# Escherichia coli Glutamate-pyruvate aminotransferase AlaC (alaC)

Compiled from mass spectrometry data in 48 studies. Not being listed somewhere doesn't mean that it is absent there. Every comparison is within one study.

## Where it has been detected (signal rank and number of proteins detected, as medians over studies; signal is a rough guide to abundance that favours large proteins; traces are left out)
  cultured cells (Escherichia coli with Escherichia virus T7) [no. 990 of 2700 (1 study)]
  cultured cells (Escherichia coli with Piromyces finnis) [no. 800 of 1600 (1 study)]
  cultured cells [no. 980 of 2000 (42 studies, middle half 840 to 1200)]
  biofilm [no. 1200 of 2100 (2 studies, 1100 to 1200)]
  cultured cells (Escherichia coli with Escherichia phage hildybeyeler) [no. 1300 of 2400 (1 study)]

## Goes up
  fur deletion vs wild type, anaerobic growth — uropathogenic Escherichia coli CFT073 cells grown in MOPS glucose minimal medium — 1.7-fold (n=3)
  exponential phase vs lag phase — OOPS interphase (protein-RNA adducts) from UV-cross-linked Escherichia coli K-12 DH5α cells grown in M9LB medium — 1.4-fold (n=3)
  early stationary phase vs exponential phase — OOPS interphase (protein-RNA adducts) from UV-cross-linked Escherichia coli K-12 DH5α cells grown in M9LB medium — 1.6-fold (n=3)
  hfq deletion vs wild type — Escherichia coli K-12 MG1655 cells grown in Gutnick minimal medium and nitrogen-starved for 24 h — 1.5-fold (n=3)
  5x rnpA49 amplification vs rnpA49 parent, both at 30 C — Escherichia coli K-12 MG1655 cultures — 1.9-fold (n=2)
  5x rnpA49 amplification vs rnpA49 parent, both at 40 C — Escherichia coli K-12 MG1655 cultures — 1.5-fold (n=2)

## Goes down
  90 min outgrowth vs stationary phase (0 min) — Escherichia coli K-12 cells growing in LB — 13-fold (n=2)
  early stationary phase vs exponential phase — Escherichia coli K-12 DH5α cells grown in M9LB medium — 1.4-fold (n=3)
  tusA deletion vs wild type — Escherichia coli BW25113 cells grown anaerobically in LB with nitrate — 1.7-fold (n=3)
  mnmA deletion vs wild type — Escherichia coli BW25113 cells grown anaerobically in LB with nitrate — 1.7-fold (n=3)
  corramycin (0.125x MIC) vs DMSO — Escherichia coli ATCC 25922 cells grown in LB to early stationary phase — 1.6-fold (n=4)
  0.05 mM IPTG vs no IPTG, phaB plasmid — engineered E. coli strain MX203 cultures — 1.6-fold (n=3)
  0.5 mM IPTG vs no IPTG, phaB plasmid — engineered E. coli strain MX203 cultures — 1.7-fold (n=3)

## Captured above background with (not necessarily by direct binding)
  PL7 probe enrichment vs DMSO — probe-labelled proteins enriched from live Escherichia coli K12 ΔpdxJ cells — 18-fold (n=3)
  DXPS pull-down vs blank control — pull-downs from Escherichia coli MG1655 lysate with His-tag immobilized DXPS — 5.9-fold (n=3, technical repeats)